## Vitis vinifera Temperature-induced lipocalin (TIL)

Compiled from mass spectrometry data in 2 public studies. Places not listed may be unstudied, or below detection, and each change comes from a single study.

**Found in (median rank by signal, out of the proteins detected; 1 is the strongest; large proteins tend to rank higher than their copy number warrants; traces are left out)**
leaf petiole | #100 of 3900 (1 study)
berry skin (Vitis vinifera with Vitis labrusca) | #52 of 820 (1 study)
leaf petiole (Vitis vinifera with Grapevine red blotch virus) | #150 of 4000 (1 study)
berry skin | #100 of 1000 (1 study)
berry skin (Vitis vinifera with Vitis berlandieri with Vitis riparia) | #140 of 1000 (1 study)
young leaf | #370 of 2400 (1 study)
young leaf (Vitis vinifera with Grapevine red blotch virus) | #400 of 2400 (1 study)
leaf (Vitis vinifera with Grapevine red blotch virus) | #520 of 3000 (1 study)
leaf | #550 of 2900 (1 study)